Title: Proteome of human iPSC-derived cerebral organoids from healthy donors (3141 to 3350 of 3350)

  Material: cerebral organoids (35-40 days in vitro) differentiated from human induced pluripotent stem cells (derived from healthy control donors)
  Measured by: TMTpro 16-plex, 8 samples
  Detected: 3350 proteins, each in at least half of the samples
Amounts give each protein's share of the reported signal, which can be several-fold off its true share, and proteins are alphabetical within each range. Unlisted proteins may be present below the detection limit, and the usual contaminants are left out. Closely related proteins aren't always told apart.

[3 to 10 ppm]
  EXOSC6
  HDAC8
  IDE
  INTS3
  LRP2
  PYGM
  RAPGEF1
  RPUSD2
  STXBP3
  TBC1D10B
  UBR1
  YTHDC2

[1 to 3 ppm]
  AARSD1
  AFG2B
  AGK
  ANKRD28
  APLP2
  ARHGAP35
  ARIH2
  ARMC10
  ARMC6
  CAMK2B
  CARS2
  CDK16/CDK18
  CLIC6/CLIC5
  CNTN2
  COG2
  COG3
  COG5
  COG8
  COL4A5
  CPD
  CPOX
  CSK/MATK
  CWC22
  DHRS7B
  DHX57
  DNMBP
  DPH5
  DVL3
  EARS2
  ECHDC1
  EGLN1
  EIF2D
  EMILIN3
  EPHA3
  EPS8L2
  ETFDH
  FAM107B
  FMNL2/FMNL3
  FRYL
  GALNS
  GCC2
  GCLC
  GLA
  GLS
  GOLGA4
  GSTCD
  GSTM1/GSTM4
  GTF3C1
  GTF3C5
  GULP1
  H3C15
  HECTD4
  HIP1R
  HSPA12A
  HTRA2
  ING1
  INTS1
  IPO11
  KANK2
  KIAA1217
  KIF11
  KIF13B/KIF13A
  KLC4
  L1CAM
  L2HGDH
  L3MBTL3
  LARP4B
  LHPP
  LMF2
  LPCAT3
  LPGAT1
  LSM14B
  MAIP1
  MAN1B1
  MAOB
  MDC1
  MED23
  MIEF1
  MLH1
  MON2
  MPRIP
  MT-ND1
  MXRA5
  MYOF
  NBAS
  NIFK
  NOC3L
  NOL10
  NOP16
  NUP153
  OSBPL1A
  PARD6B
  PCDHGB6
  PDHX
  PGM2
  PHIP/BRWD1
  PIGK
  PIH1D1
  PKP4
  PLXDC2
  PMS1
  PNKP
  POLE3
  POLR3A
  POLR3E
  PPP1R10
  PPP2R5E
  PPP4R3B
  PRPF38B
  PYCR3
  QTRT2
  RAB25
  RABGGTA
  RAF1/ARAF/BRAF
  RDH13
  RDH14
  RFC2
  RFC3
  RINT1
  RNF31
  RTF2
  S100A16
  SAMD4B/SAMD4A
  SDK1
  SENP3
  SIN3B
  SPG21
  SRL
  SRPK1
  SSBP2
  STAG2
  STX16
  TCAF1
  TECPR2
  TGOLN2
  THOC6
  TIGAR
  TJP2
  TNS3
  TPRKB
  TRIP10
  TRMT5
  TTC28
  TUBGCP3
  UAP1
  UBAP1
  UBE2L6
  UBR2
  UBXN6
  UNC45B
  URB1
  USE1
  USP13
  VPS11
  VPS37B
  VPS51
  WASL
  WDR11
  WIPI2
  ZC3H4
  ZNF638

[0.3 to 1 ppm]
  ABHD12
  ACADS
  BBS1
  BRD7
  CGN
  COMMD3
  DNAJC11
  DYNC2H1
  EGFL7
  EXOC8
  GTF2E2
  HERC1
  INTS14
  MAN2A1
  MAVS
  MEIS3P1/MEIS2/MEIS3
  MIOS
  MRPL50
  OGFR
  PITX1/PITX2
  PSME4
  PTPRA
  RAP2C
  RCL1
  SETDB1
  SHFL
  STK24
  TASOR
  TC2N
  TCP11L1
  TM7SF2
  TOM1
  ZNF516

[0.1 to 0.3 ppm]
  ACTN2
  GFM2
  MALT1
  VPS13C